**J protein JJJ2 (JJJ2) in Saccharomyces cerevisiae**

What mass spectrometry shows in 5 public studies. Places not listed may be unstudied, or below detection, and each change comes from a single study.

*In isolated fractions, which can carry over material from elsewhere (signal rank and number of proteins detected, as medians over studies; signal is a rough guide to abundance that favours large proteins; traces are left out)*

* cultured cells, chromatin: #400 of 4600 (1 study)

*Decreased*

* 2 h glycerol at 37°C vs glucose, wild type, in Saccharomyces cerevisiae BY4741 cells: 2.6x (n=4)

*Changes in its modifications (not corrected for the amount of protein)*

* S101 phosphorylation (P46997): 8 days of starvation vs exponential growth, both untreated, in Saccharomyces cerevisiae cells grown in SD medium: quantified only in day 8 untreated (n=3)
* S105 phosphorylation (P46997): 8 days of starvation vs exponential growth, both untreated, in Saccharomyces cerevisiae cells grown in SD medium: 2.7x lower (n=3)
* S105 phosphorylation (P46997): starvation vs exponential growth, in Saccharomyces cerevisiae BY4741 cells: 3x lower (n=2)
* S2 phosphorylation (P46997): nitrogen starvation vs exponential growth, wild type, in Saccharomyces cerevisiae wild-type cells grown in synthetic dextrose complete medium: 1.6x lower (n=6)
* S339 phosphorylation (P46997): starvation vs exponential growth, in Saccharomyces cerevisiae BY4741 cells: 3.6x lower (n=2)